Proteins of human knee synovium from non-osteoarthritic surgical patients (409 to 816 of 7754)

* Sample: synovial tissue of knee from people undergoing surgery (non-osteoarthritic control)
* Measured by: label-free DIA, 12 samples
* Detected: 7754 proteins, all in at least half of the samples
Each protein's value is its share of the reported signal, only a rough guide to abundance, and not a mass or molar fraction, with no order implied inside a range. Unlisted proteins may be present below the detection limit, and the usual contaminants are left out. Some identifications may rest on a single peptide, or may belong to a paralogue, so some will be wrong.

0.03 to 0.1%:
* Aconitate hydratase, mitochondrial (ACO2)
* Alpha-actinin-2 (ACTN2)
* Actin-related protein 2 (ACTR2)
* Angiotensinogen (AGT)
* Aldo-keto reductase family 1 member B1 (AKR1B1)
* Aldo-keto reductase family 1 member C2 (AKR1C2)
* Aldehyde dehydrogenase 1A1 (ALDH1A1)
* Annexin A11 (ANXA11)
* ADP-ribosylation factor 6 (ARF6)
* Aspartyl/asparaginyl beta-hydroxylase (ASPH)
* ATPase inhibitor, mitochondrial (ATP5IF1)
* ATP synthase peripheral stalk subunit b, mitochondrial (ATP5PB)
* Complement C1q subcomponent subunit A (C1QA)
* Complement component 1 Q subcomponent-binding protein, mitochondrial (C1QBP)
* Uncharacterized protein C4orf36 (C4orf36)
* Carbonic anhydrase 3 (CA3)
* Macrophage-capping protein (CAPG)
* Calpain-2 catalytic subunit (CAPN2)
* Cell division control protein 42 homolog (CDC42)
* Complement factor B (CFB)
* Cartilage intermediate layer protein 1 (CILP)
* CDGSH iron-sulfur domain-containing protein 1 (CISD1)
* Chloride intracellular channel protein 1 (CLIC1)
* Clathrin light chain A (CLTA)
* Cytochrome c oxidase subunit 4 isoform 1, mitochondrial (COX4I1)
* Cytochrome c oxidase subunit 7A1, mitochondrial (COX7A1)
* Cytochrome c oxidase subunit 7C, mitochondrial (COX7C)
* Cartilage acidic protein 1 (CRTAC1)
* Alpha-crystallin B chain (CRYAB)
* Citrate synthase, mitochondrial (CS)
* Cathepsin B (CTSB)
* Cathepsin Z (CTSZ)
* Dynein light chain 2, cytoplasmic (DYNLL2)
* Elongation factor 1-alpha 1 (EEF1A1)
* S-formylglutathione hydrolase (ESD)
* Fibulin-5 (FBLN5)
* Neutral alpha-glucosidase AB (GANAB)
* Rab GDP dissociation inhibitor beta (GDI2)
* Glutamate dehydrogenase 2, mitochondrial (GLUD2)
* Guanine nucleotide-binding protein G(i) subunit alpha-2 (GNAI2)
* Guanine nucleotide-binding protein G(I)/G(S)/G(T) subunit beta-1 (GNB1)
* Guanine nucleotide-binding protein G(I)/G(S)/G(O) subunit gamma-5 (GNG5)
* Aspartate aminotransferase, mitochondrial (GOT2)
* Glutathione S-transferase Mu 3 (GSTM3)
* Histone H1.5 (H1-5)
* Trifunctional enzyme subunit alpha, mitochondrial (HADHA)
* Trifunctional enzyme subunit beta, mitochondrial (HADHB)
* Hemoglobin subunit gamma-2 (HBG2)
* Hexokinase-1 (HK1)
* High mobility group protein B2 (HMGB2)
* Heterogeneous nuclear ribonucleoproteins A2/B1 (HNRNPA2B1)
* Heterogeneous nuclear ribonucleoprotein K (HNRNPK)
* Heterogeneous nuclear ribonucleoprotein M (HNRNPM)
* Heterogeneous nuclear ribonucleoprotein U (HNRNPU)
* Heat shock protein beta-1 (HSPB1)
* 60 kDa heat shock protein, mitochondrial (HSPD1)
* Isocitrate dehydrogenase [NADP] cytoplasmic (IDH1)
* Immunoglobulin heavy variable 2-70 (IGHV2-70)
* Immunoglobulin heavy variable 4-34 (IGHV4-34)
* Immunoglobulin heavy variable 5-10-1 (IGHV5-10-1)
* Immunoglobulin kappa variable 1-5 (IGKV1-5)
* Immunoglobulin kappa variable 2-28 (IGKV2-28/IGKV2D-28)
* Immunoglobulin kappa variable 2-29 (IGKV2-29)
* Scaffold protein ILK (ILK)
* Integrin beta-1 (ITGB1)
* Inter-alpha-trypsin inhibitor heavy chain H1 (ITIH1)
* Inter-alpha-trypsin inhibitor heavy chain H2 (ITIH2)
* BTB/POZ domain-containing protein KCTD12 (KCTD12)
* Lysosome-associated membrane glycoprotein 2 (LAMP2)
* Protein LBH (LBH)
* Hormone-sensitive lipase (LIPE)
* Vesicular integral-membrane protein VIP36 (LMAN2)
* Putative RNA-binding protein Luc7-like 2 (LUC7L2)
* Amine oxidase [flavin-containing] A (MAOA)
* Glutathione S-transferase 3, mitochondrial (MGST3)
* Macrophage mannose receptor 1 (MRC1)
* Major vault protein (MVP)
* Myosin light chain 1/3, skeletal muscle isoform (MYL1)
* Nascent polypeptide-associated complex subunit alpha, muscle-specific form (NACA)
* NAD(P)H dehydrogenase [quinone] 1 (NQO1)
* 5'-nucleotidase (NT5E)
* Olfactomedin-like protein 1 (OLFML1)
* Olfactomedin-like protein 3 (OLFML3)
* Proliferation-associated protein 2G4 (PA2G4)
* Serine/threonine-protein kinase PAK 6 (PAK6)
* Alpha-parvin (PARVA)
* Poly(rC)-binding protein 1 (PCBP1)
* Protein disulfide-isomerase A6 (PDIA6)
* Astrocytic phosphoprotein PEA-15 (PEA15)
* Peroxisomal biogenesis factor 3 (PEX3)
* Phosphoglycerate mutase 1 (PGAM1)
* 6-phosphogluconate dehydrogenase, decarboxylating (PGD)
* Phosphoglucomutase-1 (PGM1)
* Serine/threonine-protein phosphatase 2A 65 kDa regulatory subunit A alpha isoform (PPP2R1A)
* Peroxiredoxin-4 (PRDX4)
* Peroxiredoxin-like 2A (PRXL2A)
* Proteasome subunit alpha type-7 (PSMA7)
* Proteasome activator complex subunit 2 (PSME2)
* Dihydropteridine reductase (QDPR)
* Ras-related protein Rab-1A (RAB1A)
* Ras-related protein Rab-24 (RAB24)
* Ras-related protein Rab-2A (RAB2A)
* Small ribosomal subunit protein RACK1 (RACK1)
* Ran-specific GTPase-activating protein (RANBP1)
* Ribonuclease inhibitor (RNH1)
* Large ribosomal subunit protein uL5 (RPL11)
* Large ribosomal subunit protein uL13 (RPL13A)
* Large ribosomal subunit protein eL22 (RPL22)
* Large ribosomal subunit protein uL14 (RPL23)
* Large ribosomal subunit protein eL29 (RPL29)
* Large ribosomal subunit protein eL38 (RPL38)
* Large ribosomal subunit protein eL39 (RPL39/RPL39P5)
* Large ribosomal subunit protein uL2 (RPL8)
* Dolichyl-diphosphooligosaccharide--protein glycosyltransferase subunit 1 (RPN1)
* Small ribosomal subunit protein uS10 (RPS20)
* Small ribosomal subunit protein uS12 (RPS23)
* Small ribosomal subunit protein eS1 (RPS3A)
* Small ribosomal subunit protein eS6 (RPS6)
* Small ribosomal subunit protein eS7 (RPS7)
* Ras suppressor protein 1 (RSU1)
* Methanethiol oxidase (SELENBP1)
* Leukocyte elastase inhibitor (SERPINB1)
* Heparin cofactor 2 (SERPIND1)
* Plasma protease C1 inhibitor (SERPING1)
* Sideroflexin-3 (SFXN3)
* Tricarboxylate transport protein, mitochondrial (SLC25A1)
* ADP/ATP translocase 1 (SLC25A4)
* Putative small nuclear ribonucleoprotein G-like protein 15 (SNRPGP15/SNRPG)
* Sorting nexin-6 (SNX6)
* Superoxide dismutase [Cu-Zn] (SOD1)
* Signal peptidase complex subunit 1 (SPCS1)
* Signal recognition particle 9 kDa protein (SRP9)
* Translocon-associated protein subunit delta (SSR4)
* Metalloreductase STEAP4 (STEAP4)
* Dolichyl-diphosphooligosaccharide--protein glycosyltransferase subunit STT3A (STT3A)
* Transaldolase (TALDO1)
* Transmembrane protein 205 (TMEM205)
* Tubulin beta-4A chain (TUBB4A)
* NEDD8-conjugating enzyme Ubc12 (UBE2M)
* Cytochrome b-c1 complex subunit 8 (UQCRQ)
* Versican core protein (VCAN)
* Non-selective voltage-gated ion channel VDAC1 (VDAC1)
* Non-selective voltage-gated ion channel VDAC3 (VDAC3)

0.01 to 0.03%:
* Putative protein-lysine deacylase ABHD14B (ABHD14B)
* Costars family protein ABRACL (ABRACL)
* 3-ketoacyl-CoA thiolase, mitochondrial (ACAA2)
* Very long-chain specific acyl-CoA dehydrogenase, mitochondrial (ACADVL)
* Aggrecan core protein (ACAN)
* Acetyl-CoA acetyltransferase, mitochondrial (ACAT1)
* Actin-related protein 3 (ACTR3)
* Kynurenine formamidase (AFMID)
* Adenosylhomocysteinase (AHCY)
* Apoptosis-inducing factor 1, mitochondrial (AIFM1)
* GTP:AMP phosphotransferase AK3, mitochondrial (AK3)
* Aldo-keto reductase family 1 member A1 (AKR1A1)
* Aflatoxin B1 aldehyde reductase member 2 (AKR7A2)
* Aminopeptidase N (ANPEP)
* Annexin A7 (ANXA7)
* AP-2 complex subunit beta (AP2B1)
* AP-2 complex subunit mu (AP2M1)
* Adipocyte plasma membrane-associated protein (APMAP)
* Apolipoprotein B-100 (APOB)
* Apolipoprotein D (APOD)
* Adenine phosphoribosyltransferase (APRT)
* Rho GTPase-activating protein 1 (ARHGAP1)
* ADP-ribosylation factor-like protein 8A (ARL8A)
* Actin-related protein 2/3 complex subunit 2 (ARPC2)
* Argininosuccinate synthase (ASS1)
* Bifunctional purine biosynthesis protein ATIC (ATIC)
* Atlastin-3 (ATL3)
* V-type proton ATPase subunit G 1 (ATP6V1G1)
* Barrier-to-autointegration factor (BANF1)
* B-cell receptor-associated protein 31 (BCAP31)
* B-cell CLL/lymphoma 9-like protein (BCL9L)
* Dehydrogenase/reductase SDR family member 6 (BDH2)
* Biliverdin reductase A (BLVRA)
* Bone marrow stromal antigen 2 (BST2)
* Complement C4-B (C4B)
* Calumenin (CALU)
* Calnexin (CANX)
* F-actin-capping protein subunit beta (CAPZB)
* Caveolae-associated protein 2 (CAVIN2)
* Carbonyl reductase [NADPH] 1 (CBR1)
* T-complex protein 1 subunit beta (CCT2)
* T-complex protein 1 subunit gamma (CCT3)
* T-complex protein 1 subunit epsilon (CCT5)
* T-complex protein 1 subunit zeta (CCT6A)
* T-complex protein 1 subunit theta (CCT8)
* Monocyte differentiation antigen CD14 (CD14)
* Scavenger receptor cysteine-rich type 1 protein M130 (CD163)
* Endosialin (CD248)
* Cyclin-dependent kinase 3 (CDK3)
* Complement factor H (CFH)
* Charged multivesicular body protein 1b (CHMP1B)
* Charged multivesicular body protein 3 (CHMP3)
* Cold-inducible RNA-binding protein (CIRBP)
* Protein CLN8 (CLN8)
* Protein cornichon homolog 4 (CNIH4)
* Calponin-1 (CNN1)
* Calponin-3 (CNN3)
* 2',3'-cyclic-nucleotide 3'-phosphodiesterase (CNP)
* Collagen alpha-1(XV) chain (COL15A1)
* Collagen alpha-1(I) chain (COL1A1)
* Coronin-1B (CORO1B)
* Coronin-1C (CORO1C)
* Cytochrome c oxidase subunit 5B, mitochondrial (COX5B)
* Ceruloplasmin (CP)
* Cellular retinoic acid-binding protein 2 (CRABP2)
* C-reactive protein (CRP)
* Collagen triple helix repeat-containing protein 1 (CTHRC1)
* Cytochrome b-245 light chain (CYBA)
* NADPH oxidase 2 (CYBB)
* Aspartate--tRNA ligase, cytoplasmic (DARS1)
* Drebrin (DBN1)
* Putative hydrolase DDAH2 (DDAH2)
* Dolichyl-diphosphooligosaccharide--protein glycosyltransferase 48 kDa subunit (DDOST)
* Probable ATP-dependent RNA helicase DDX17 (DDX17)
* 2,4-dienoyl-CoA reductase [(3E)-enoyl-CoA-producing], mitochondrial (DECR1)
* Dehydrogenase/reductase SDR family member 7 (DHRS7)
* ATP-dependent RNA helicase A (DHX9)
* Dihydrolipoyl dehydrogenase, mitochondrial (DLD)
* Dipeptidyl peptidase 4 (DPP4)
* Cytoplasmic dynein 1 heavy chain 1 (DYNC1H1)
* Dynein light chain Tctex-type 1 (DYNLT1)
* Enoyl-CoA hydratase, mitochondrial (ECHS1)
* Elongation factor 1-beta (EEF1B2)
* EH domain-containing protein 4 (EHD4)
* Eukaryotic initiation factor 4A-III (EIF4A3)
* Eukaryotic translation initiation factor 6 (EIF6)
* Extended synaptotagmin-1 (ESYT1)
* Electron transfer flavoprotein subunit beta (ETFB)
* RNA-binding protein EWS (EWSR1)
* Fibrillin-1 (FBN1)
* F-box/LRR-repeat protein 17 (FBXL17)
* Fermitin family homolog 2 (FERMT2)
* Fibrinogen alpha chain (FGA)
* Fumarate hydratase, mitochondrial (FH)
* Peptidyl-prolyl cis-trans isomerase FKBP1A (FKBP1A)
* fMet-Leu-Phe receptor (FPR1)
* Tyrosine-protein kinase FRK (FRK)
* Fascin (FSCN1)
* Glutathione hydrolase 5 proenzyme (GGT5)
* Lactoylglutathione lyase (GLO1)
* Glutaredoxin-1 (GLRX)
* Guanine nucleotide-binding protein G(q) subunit alpha (GNAQ)
* Glutathione peroxidase 1 (GPX1)
* Phospholipid hydroperoxide glutathione peroxidase GPX4 (GPX4)
* Probable glutathione peroxidase 8 (GPX8)
* Glutathione reductase, mitochondrial (GSR)
* Transcription initiation factor IIA subunit 1 (GTF2A1)
* Histone H2A type 1 (H2AC11/H2AC7/H2AC18/…)
* Beta-hexosaminidase subunit beta (HEXB)
* 3-hydroxyisobutyryl-CoA hydrolase, mitochondrial (HIBCH)
* HLA class II histocompatibility antigen, DP alpha 1 chain (HLA-DPA1)
* Heterogeneous nuclear ribonucleoprotein A0 (HNRNPA0)
* Heterogeneous nuclear ribonucleoprotein A1 (HNRNPA1)
* Heterogeneous nuclear ribonucleoprotein A3 (HNRNPA3)
* Heterogeneous nuclear ribonucleoprotein F (HNRNPF)
* Heterochromatin protein 1-binding protein 3 (HP1BP3)
* 3-hydroxyacyl-CoA dehydrogenase type-2 (HSD17B10)
* Heat shock protein HSP 90-beta (HSP90AB1)
* Basement membrane-specific heparan sulfate proteoglycan core protein (HSPG2)
* Isocitrate dehydrogenase [NADP], mitochondrial (IDH2)
* Isocitrate dehydrogenase [NAD] subunit alpha, mitochondrial (IDH3A)
* Immunoglobulin heavy variable 2-5 (IGHV2-5)
* Probable non-functional immunoglobulin heavy variable 3-38-3 (IGHV3-38-3)
* Immunoglobulin heavy variable 3-64 (IGHV3-64)
* Immunoglobulin heavy variable 3-72 (IGHV3-72)
* Immunoglobulin kappa variable 1-27 (IGKV1-27)
* Immunoglobulin kappa variable 6D-21 (IGKV6D-21)
* Immunoglobulin lambda variable 1-40 (IGLV1-40)
* Immunoglobulin lambda variable 3-21 (IGLV3-21)
* Interleukin enhancer-binding factor 3 (ILF3)
* Laminin subunit beta-2 (LAMB2)
* Cytosol aminopeptidase (LAP3)
* LIM and SH3 domain protein 1 (LASP1)
* Phospholysine phosphohistidine inorganic pyrophosphate phosphatase (LHPP)
* Prolow-density lipoprotein receptor-related protein 1 (LRP1)
* Leucine-rich repeat-containing protein 59 (LRRC59)
* Leukotriene A-4 hydrolase (LTA4H)
* Lactotransferrin (LTF)
* Dolichyl-diphosphooligosaccharide--protein glycosyltransferase subunit MAGT1 (MAGT1)
* Amine oxidase [flavin-containing] B (MAOB)
* Mitogen-activated protein kinase 1 (MAPK1)
* Lactadherin (MFGE8)
* Microsomal glutathione S-transferase 1 (MGST1)
* M-phase phosphoprotein 6 (MPHOSPH6)
* Mas-related G-protein coupled receptor member F (MRGPRF)
* Cytochrome c oxidase subunit 2 (MT-CO2)
* Mitochondrial amidoxime reducing component 2 (MTARC2)
* Myotubularin-related protein 11 (MTMR11)
* Myotrophin (MTPN)
* Mitochondrial transcription rescue factor 1 (MTRES1)
* Myosin-2 (MYH2)
* Myosin light chain kinase 2, skeletal/cardiac muscle (MYLK2)
* Myoferlin (MYOF)
* N-acetyl-D-glucosamine kinase (NAGK)
* Protein NDRG1 (NDRG1)
* Nidogen-2 (NID2)
* Protein NipSnap homolog 2 (NIPSNAP2)
* Nicotinamide N-methyltransferase (NNMT)
* Puromycin-sensitive aminopeptidase (NPEPPS)
* Ribosyldihydronicotinamide dehydrogenase [quinone] (NQO2)
* Alpha-1-acid glycoprotein 2 (ORM2)
* Polyadenylate-binding protein 1 (PABPC1)
* Protocadherin beta-2 (PCDHB2)
* Proliferating cell nuclear antigen (PCNA)
* Prenylcysteine oxidase 1 (PCYOX1)
* Platelet endothelial cell adhesion molecule (PECAM1)
* ATP-dependent 6-phosphofructokinase, platelet type (PFKP)
* Profilin-2 (PFN2)
* Phosphoglucomutase-like protein 5 (PGM5)
* Membrane-associated progesterone receptor component 2 (PGRMC2)
* Plasminogen (PLG)
* Phospholipid phosphatase 1 (PLPP1)
* Phospholipid scramblase 4 (PLSCR4)
* Phospholipid transfer protein (PLTP)
* Podocan (PODN)
* Inorganic pyrophosphatase (PPA1)
* Serine/threonine-protein phosphatase 2A catalytic subunit beta isoform (PPP2CB)
* Proteoglycan 4 (PRG4)
* Endothelial protein C receptor (PROCR)
* Proteasome subunit alpha type-3 (PSMA3)
* Proteasome subunit alpha type-5 (PSMA5)
* Proteasome subunit beta type-1 (PSMB1)
* Proteasome subunit beta type-6 (PSMB6)
* Prostacyclin synthase (PTGIS)
* Glycogen phosphorylase, liver form (PYGL)
* Ras-related protein Rab-10 (RAB10)
* Ras-related protein Rab-21 (RAB21)
* Ras-related protein Rab-7L1 (RAB29)
* Ras-related protein Rab-6A (RAB6A)
* Ras-related C3 botulinum toxin substrate 1 (RAC1)
* RNA-binding protein Raly (RALY)
* Ras-related protein Rap-1b (RAP1B)
* RNA-binding motif, single-stranded-interacting protein 3 (RBMS3)
* Receptor expression-enhancing protein 5 (REEP5)
* Ammonium transporter Rh type A (RHAG)
* Large ribosomal subunit protein uL16 (RPL10)
* Large ribosomal subunit protein eL15 (RPL15)
* Large ribosomal subunit protein eL18 (RPL18)
* Large ribosomal subunit protein eL20 (RPL18A)
* Large ribosomal subunit protein uL24 (RPL26)
* Large ribosomal subunit protein eL34 (RPL34)
* Large ribosomal subunit protein eL36 (RPL36)
* Ribosomal protein eL42-like (RPL36AL)
* Large ribosomal subunit protein uL18 (RPL5)
* Large ribosomal subunit protein uL6 (RPL9)
* Dolichyl-diphosphooligosaccharide--protein glycosyltransferase subunit 2 (RPN2)
* Small ribosomal subunit protein uS19 (RPS15)
* Small ribosomal subunit protein eS19 (RPS19)
* Small ribosomal subunit protein eS21 (RPS21)
* Small ribosomal subunit protein eS24 (RPS24)
* Protein S100-B (S100B)
* Small COPII coat GTPase SAR1A (SAR1A)
* Secretory carrier-associated membrane protein 2 (SCAMP2)
* Scavenger receptor class A member 5 (SCARA5)
* Lysosome membrane protein 2 (SCARB2)
* Vesicle-trafficking protein SEC22b (SEC22B)
* Protein transport protein Sec61 subunit alpha isoform 1 (SEC61A1)
* Septin-2 (SEPTIN2)
* Serpin B6 (SERPINB6)
* Alpha-2-antiplasmin (SERPINF2)
* Splicing factor, proline- and glutamine-rich (SFPQ)
* Delta-sarcoglycan (SGCD)
* Mitochondrial 2-oxoglutarate/malate carrier protein (SLC25A11)
* Band 3 anion transport protein (SLC4A1)
* Staphylococcal nuclease domain-containing protein 1 (SND1)
* Small nuclear ribonucleoprotein-associated proteins B and B' (SNRPB)
* Small nuclear ribonucleoprotein Sm D1 (SNRPD1)
* Small nuclear ribonucleoprotein Sm D2 (SNRPD2)
* Signal peptidase complex subunit 2 (SPCS2)
* Sulfide:quinone oxidoreductase, mitochondrial (SQOR)
* Signal recognition particle 14 kDa protein (SRP14)
* Sushi repeat-containing protein SRPX2 (SRPX2)
* Serine/arginine-rich splicing factor 7 (SRSF7)
* Single-stranded DNA-binding protein, mitochondrial (SSBP1)
* Translocon-associated protein subunit alpha (SSR1)
* Stress-induced-phosphoprotein 1 (STIP1)
* Stomatin (STOM)
* Heterogeneous nuclear ribonucleoprotein Q (SYNCRIP)
* T-complex protein 1 subunit alpha (TCP1)
* Thrombospondin-3 (THBS3)
* Transketolase (TKT)
* Transmembrane emp24 domain-containing protein 2 (TMED2)
* Transmembrane emp24 domain-containing protein 7 (TMED7)
* Dolichyl-diphosphooligosaccharide--protein glycosyltransferase subunit TMEM258 (TMEM258)
* Transmembrane protein 43 (TMEM43)
* Thiol S-methyltransferase TMT1A (TMT1A)
* Tumor necrosis factor alpha-induced protein 8-like protein 3 (TNFAIP8L3)
* Translin (TSN)
* Elongation factor Tu, mitochondrial (TUFM)
* Twinfilin-2 (TWF2)
* Thioredoxin domain-containing protein 5 (TXNDC5)
* Thymidine phosphorylase (TYMP)
* Ubiquitin-conjugating enzyme E2 D3 (UBE2D3)
* Ubiquitin-conjugating enzyme E2 G2 (UBE2G2)
* Ubiquitin-conjugating enzyme E2 N (UBE2N)
* Ubiquitin-conjugating enzyme E2 variant 1 (UBE2V1)
* UDP-glucose 6-dehydrogenase (UGDH)
* UTP--glucose-1-phosphate uridylyltransferase (UGP2)
* Cytochrome b-c1 complex subunit 9 (UQCR10)
* Vesicle-associated membrane protein 2 (VAMP2)
* Transitional endoplasmic reticulum ATPase (VCP)
* Vitamin K epoxide reductase complex subunit 1 (VKORC1)
* Vitamin K epoxide reductase complex subunit 1-like protein 1 (VKORC1L1)
* Vacuolar protein sorting-associated protein 35 (VPS35)
* X-ray repair cross-complementing protein 5 (XRCC5)